## VPS60 – Putative vacuolar protein sorting-associated protein 60 in Plasmodium falciparum

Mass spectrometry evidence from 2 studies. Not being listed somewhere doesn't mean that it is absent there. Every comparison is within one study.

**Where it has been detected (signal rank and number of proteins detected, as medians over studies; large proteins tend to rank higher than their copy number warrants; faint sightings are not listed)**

stage V gametocytes | no. 1100 of 2300 (1 study)
cultured cells | no. 2100 of 4100 (1 study)

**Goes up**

GD1 knockout vs wild type, day 5 — Plasmodium falciparum gametocytes in cultured human red blood cells — 1.7× (n=5)